# MVP (Major vault protein), Chlorocebus sabaeus

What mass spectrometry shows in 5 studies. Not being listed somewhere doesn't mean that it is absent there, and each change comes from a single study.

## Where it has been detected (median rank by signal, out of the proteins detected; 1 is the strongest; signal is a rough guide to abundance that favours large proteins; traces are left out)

Vero E6 cells (Chlorocebus sabaeus with Severe acute respiratory syndrome coronavirus 2) [no. 420 of 4300 (4 studies, 250 to 1500)]
Vero E6 cells [no. 1000 of 5100 (2 studies, 320 to 1800)]
COS-7 cells [no. 1600 of 7900 (1 study)]